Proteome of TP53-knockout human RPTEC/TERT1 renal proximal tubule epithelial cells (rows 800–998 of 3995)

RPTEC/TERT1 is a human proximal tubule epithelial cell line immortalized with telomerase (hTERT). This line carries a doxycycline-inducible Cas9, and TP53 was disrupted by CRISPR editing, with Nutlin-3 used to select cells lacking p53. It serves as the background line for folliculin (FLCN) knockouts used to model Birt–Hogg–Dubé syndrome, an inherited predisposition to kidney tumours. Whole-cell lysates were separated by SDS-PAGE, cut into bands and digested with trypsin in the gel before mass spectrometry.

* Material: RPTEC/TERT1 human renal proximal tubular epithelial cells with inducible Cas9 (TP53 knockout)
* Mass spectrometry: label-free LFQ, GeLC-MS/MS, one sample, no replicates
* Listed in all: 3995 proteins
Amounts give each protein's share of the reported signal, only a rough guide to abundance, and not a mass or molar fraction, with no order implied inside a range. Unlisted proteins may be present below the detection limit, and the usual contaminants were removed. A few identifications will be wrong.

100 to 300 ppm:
* ABCF1 – ATP-binding cassette sub-family F member 1
* ACAA2 – 3-ketoacyl-CoA thiolase, mitochondrial
* ACOT7 – Cytosolic acyl coenzyme A thioester hydrolase
* ADSL – Adenylosuccinate lyase
* AGPS – Alkyldihydroxyacetonephosphate synthase, peroxisomal
* AHSA1 – Activator of 90 kDa heat shock protein ATPase homolog 1
* AK4 – Adenylate kinase 4, mitochondrial
* AKR1C3 – Aldo-keto reductase family 1 member C3
* ALCAM – CD166 antigen
* ALDH9A1 – 4-trimethylaminobutyraldehyde dehydrogenase
* AMPD2 – AMP deaminase 2
* ANP32B – Acidic leucine-rich nuclear phosphoprotein 32 family member B
* API5 – Apoptosis inhibitor 5
* APRT – Adenine phosphoribosyltransferase
* ARF4 – ADP-ribosylation factor 4
* ASPH – Aspartyl/asparaginyl beta-hydroxylase
* ATAD3A/ATAD3C/ATAD3B – ATPase family AAA domain-containing protein 3A
* ATL3 – Atlastin-3
* ATP5PB – ATP synthase peripheral stalk subunit b, mitochondrial
* ATP5PO – ATP synthase peripheral stalk subunit OSCP, mitochondrial
* ATXN10 – Ataxin-10
* BAG3 – BAG family molecular chaperone regulator 3
* BCLAF1 – Bcl-2-associated transcription factor 1
* BZW1 – eIF5-mimic protein 2
* CAB39 – Calcium-binding protein 39
* CARS1 – Cysteine--tRNA ligase, cytoplasmic
* CHCHD3 – MICOS complex subunit MIC19
* CIRBP – Cold-inducible RNA-binding protein
* COL4A2 – Collagen alpha-2(IV) chain
* COL7A1 – Collagen alpha-1(VII) chain
* COPE – Coatomer subunit epsilon
* COX5B – Cytochrome c oxidase subunit 5B, mitochondrial
* COX6C – Cytochrome c oxidase subunit 6C
* CPNE1 – Copine-1
* CPNE3/CPNE5/CPNE9/… – Copine-3
* CROCC – Rootletin
* CSNK2A1/CSNK2A3 – Casein kinase II subunit alpha
* CSTB – Cystatin-B
* CTPS1 – CTP synthase 1
* CYB5A – Cytochrome b5
* CYB5R3 – NADH-cytochrome b5 reductase 3
* DAZAP1 – DAZ-associated protein 1
* DBNL – Drebrin-like protein
* DDOST – Dolichyl-diphosphooligosaccharide--protein glycosyltransferase 48 kDa subunit
* DDT/DDTL – D-dopachrome decarboxylase
* DDX42 – ATP-dependent RNA helicase DDX42
* DDX46 – Probable ATP-dependent RNA helicase DDX46
* DECR1 – 2,4-dienoyl-CoA reductase [(3E)-enoyl-CoA-producing], mitochondrial
* DNMT1 – DNA (cytosine-5)-methyltransferase 1
* DTYMK – Thymidylate kinase
* DYNC1LI2 – Cytoplasmic dynein 1 light intermediate chain 2
* DYNLL2 – Dynein light chain 2, cytoplasmic
* ECE1 – Endothelin-converting enzyme 1
* ECHS1 – Enoyl-CoA hydratase, mitochondrial
* EIF1AX – Eukaryotic translation initiation factor 1A, X-chromosomal
* EIF2S2 – Eukaryotic translation initiation factor 2 subunit 2
* EIF3D – Eukaryotic translation initiation factor 3 subunit D
* EIF3H – Eukaryotic translation initiation factor 3 subunit H
* EIF3J – Eukaryotic translation initiation factor 3 subunit J
* EIF4E – Eukaryotic translation initiation factor 4E
* ELOB – Elongin-B
* EPHA2 – Ephrin type-A receptor 2
* ERP44 – Endoplasmic reticulum resident protein 44
* ETF1 – Eukaryotic peptide chain release factor subunit 1
* ETFA – Electron transfer flavoprotein subunit alpha, mitochondrial
* ETFB – Electron transfer flavoprotein subunit beta
* ETHE1 – Persulfide dioxygenase ETHE1, mitochondrial
* FAM50A/FAM50B – Protein FAM50A
* FKBP5 – Peptidyl-prolyl cis-trans isomerase FKBP5
* FLII – Protein flightless-1 homolog
* FXR1 – RNA-binding protein FXR1
* G3BP2 – Ras GTPase-activating protein-binding protein 2
* GALE – UDP-glucose 4-epimerase
* GBE1 – 1,4-alpha-glucan-branching enzyme
* GDI1 – Rab GDP dissociation inhibitor alpha
* GET3 – ATPase GET3
* GFPT1/GFPT2 – Glutamine--fructose-6-phosphate aminotransferase [isomerizing] 1
* GLG1 – Golgi apparatus protein 1
* GLO1 – Lactoylglutathione lyase
* GLOD4 – Glyoxalase domain-containing protein 4
* GLRX – Glutaredoxin-1
* GNAI3 – Guanine nucleotide-binding protein G(i) subunit alpha-3
* GNB2 – Guanine nucleotide-binding protein G(I)/G(S)/G(T) subunit beta-2
* GOT1 – Aspartate aminotransferase, cytoplasmic
* GPX1 – Glutathione peroxidase 1
* GSPT1 – Eukaryotic peptide chain release factor GTP-binding subunit ERF3A
* GSR – Glutathione reductase, mitochondrial
* GSS – Glutathione synthetase
* GTF2I/GTF2IRD2/GTF2IRD2B – General transcription factor II-I
* HDAC2 – Histone deacetylase 2
* HGS – Hepatocyte growth factor-regulated tyrosine kinase substrate
* HK2/HK3 – Hexokinase-2
* HKDC1 – Hexokinase HKDC1
* HP1BP3 – Heterochromatin protein 1-binding protein 3
* HSD17B10 – 3-hydroxyacyl-CoA dehydrogenase type-2
* HSD17B4 – Peroxisomal multifunctional enzyme type 2
* HTRA1 – Serine protease HTRA1
* IARS2 – Isoleucine--tRNA ligase, mitochondrial
* ITPR3 – Inositol 1,4,5-trisphosphate-gated calcium channel ITPR3
* JPT1 – Jupiter microtubule associated homolog 1
* LCP1 – Plastin-2
* LIMS1/LIMS2/LIMS3 – LIM and senescent cell antigen-like-containing domain protein 1
* LMAN1 – Protein ERGIC-53
* LUZP1 – Leucine zipper protein 1
* MAP2K2 – Dual specificity mitogen-activated protein kinase kinase 2
* MAT2B – Methionine adenosyltransferase 2 subunit beta
* MSH2 – DNA mismatch repair protein Msh2
* MTPN – Myotrophin
* MYO1B – Unconventional myosin-Ib
* NEXN – Nexilin
* NFKB2 – Nuclear factor NF-kappa-B p100 subunit
* NIBAN1 – Protein Niban 1
* NNT – NAD(P) transhydrogenase, mitochondrial
* NOP2 – 28S rRNA (cytosine(4447)-C(5))-methyltransferase
* NOP58 – Nucleolar protein 58
* NSUN2 – RNA cytosine C(5)-methyltransferase NSUN2
* NUCB1 – Nucleobindin-1
* NUDT21 – Cleavage and polyadenylation specificity factor subunit 5
* NUP153 – Nuclear pore complex protein Nup153
* OGDH – 2-oxoglutarate dehydrogenase complex component E1
* PAFAH1B1 – Platelet-activating factor acetylhydrolase IB subunit beta
* PALM2AKAP2 – PALM2-AKAP2 fusion protein
* PCBD1 – Pterin-4-alpha-carbinolamine dehydratase
* PCMT1 – Protein-L-isoaspartate(D-aspartate) O-methyltransferase
* PDCD5 – Programmed cell death protein 5
* PDHB – Pyruvate dehydrogenase E1 component subunit beta, mitochondrial
* PFDN6 – Prefoldin subunit 6
* PGLS – 6-phosphogluconolactonase
* PGRMC2 – Membrane-associated progesterone receptor component 2
* PLOD2 – Procollagen-lysine,2-oxoglutarate 5-dioxygenase 2
* PNN – Pinin
* PPIL1 – Peptidyl-prolyl cis-trans isomerase-like 1
* PPP1R13L – RelA-associated inhibitor
* PPP1R18 – Phostensin
* PRPF6 – Pre-mRNA-processing factor 6
* PSAT1 – Phosphoserine aminotransferase
* PSMB4 – Proteasome subunit beta type-4
* PSMD7 – 26S proteasome non-ATPase regulatory subunit 7
* PTGR1 – Prostaglandin reductase 1
* RAB10 – Ras-related protein Rab-10
* RAB2A – Ras-related protein Rab-2A
* RAD23B – UV excision repair protein RAD23 homolog B
* RAD50 – DNA repair protein RAD50
* RALA – Ras-related protein Ral-A
* RAP1B/RAP1BL – Ras-related protein Rap-1b
* RAP1GDS1 – Rap1 GTPase-GDP dissociation stimulator 1
* RBM4 – RNA-binding protein 4
* RCC1 – Regulator of chromosome condensation
* RNF213 – E3 ubiquitin-protein ligase RNF213
* RNPEP – Aminopeptidase B
* RPL14 – Large ribosomal subunit protein eL14
* RPL15 – Large ribosomal subunit protein eL15
* RPS15 – Small ribosomal subunit protein uS19
* RPS24 – Small ribosomal subunit protein eS24
* RPS29 – Small ribosomal subunit protein uS14
* RRM2/RRM2B – Ribonucleoside-diphosphate reductase subunit M2
* SAFB – Scaffold attachment factor B1
* SARS1 – Serine--tRNA ligase, cytoplasmic
* SCRN1 – Secernin-1
* SEC13 – Protein SEC13 homolog
* SEC22B – Vesicle-trafficking protein SEC22b
* SF1 – Splicing factor 1
* SF3A3 – Splicing factor 3A subunit 3
* SFXN3 – Sideroflexin-3
* SLC25A13 – Electrogenic aspartate/glutamate antiporter SLC25A13, mitochondrial
* SMS – Spermine synthase
* SNU13 – NHP2-like protein 1
* SNX6/SNX32 – Sorting nexin-6
* SRP9 – Signal recognition particle 9 kDa protein
* STAT3 – Signal transducer and activator of transcription 3
* SUB1 – Activated RNA polymerase II transcriptional coactivator p15
* SUN2 – SUN domain-containing protein 2
* SVIL – Supervillin
* TARDBP – TAR DNA-binding protein 43
* TBCB – Tubulin-folding cofactor B
* TCERG1/TCERG1L – Transcription elongation regulator 1
* TGFB1I1 – Transforming growth factor beta-1-induced transcript 1 protein
* THOP1 – Thimet oligopeptidase
* TMX1 – Thioredoxin-related transmembrane protein 1
* TOMM34 – Mitochondrial import receptor subunit TOM34
* TOR1AIP1 – Torsin-1A-interacting protein 1
* TPD52L2 – Tumor protein D54
* TPP2 – Tripeptidyl-peptidase 2
* TRAP1 – Heat shock protein 75 kDa, mitochondrial
* TRIM25 – E3 ubiquitin/ISG15 ligase TRIM25
* U2AF1 – Splicing factor U2AF 35 kDa subunit
* U2AF2 – Splicing factor U2AF 65 kDa subunit
* UBE2L3 – Ubiquitin-conjugating enzyme E2 L3
* UBR4 – E3 ubiquitin-protein ligase UBR4
* UGGT1 – UDP-glucose:glycoprotein glucosyltransferase 1
* UGP2 – UTP--glucose-1-phosphate uridylyltransferase
* USP10 – Ubiquitin carboxyl-terminal hydrolase 10
* VPS26A – Vacuolar protein sorting-associated protein 26A
* VPS29 – Vacuolar protein sorting-associated protein 29
* YBX3/YBX2 – Y-box-binding protein 3
* ZC3HAV1 – Zinc finger CCCH-type antiviral protein 1

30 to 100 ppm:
* LMAN2 – Vesicular integral-membrane protein VIP36
* MPRIP – Myosin phosphatase Rho-interacting protein
* SAE1 – SUMO-activating enzyme subunit 1